PF3D7_1405900 (RNA-binding protein, putative), Plasmodium falciparum

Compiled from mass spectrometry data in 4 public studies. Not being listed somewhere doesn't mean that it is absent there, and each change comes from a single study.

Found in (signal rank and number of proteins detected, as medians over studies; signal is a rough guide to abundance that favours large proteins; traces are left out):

asexual blood stage (Plasmodium falciparum with Homo sapiens) — rank 1300 of 5900 (1 study)
cultured cells — rank 1100 of 3800 (2 studies, 720 to 1400)
gametocytes — rank 1200 of 3300 (2 studies, 660 to 1600)

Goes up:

GID2 knockout vs wild type, in Plasmodium falciparum parasites in cultured human red blood cells, whole cell lysate: 2-fold (n=5)

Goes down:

GD1 knockout vs wild type, day 5, in Plasmodium falciparum gametocytes in cultured human red blood cells: 1.8-fold (n=5)